crygm3 (Crystallin, gamma M3), Danio rerio

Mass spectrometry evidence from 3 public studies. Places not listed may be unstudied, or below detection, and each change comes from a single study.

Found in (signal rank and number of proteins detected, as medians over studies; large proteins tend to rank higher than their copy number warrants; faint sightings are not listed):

- eye; no. 24 of 1700 (2 studies, 4 to 45)

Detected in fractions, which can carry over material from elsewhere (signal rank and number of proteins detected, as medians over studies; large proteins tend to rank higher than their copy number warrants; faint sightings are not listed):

- lens, nucleus; no. 1 of 1500 (1 study)
- lens, cortex; no. 2 of 1600 (1 study)

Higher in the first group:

- bbs1 knockout vs wild type, in whole eyes of adult zebrafish: 2.1x (n=4)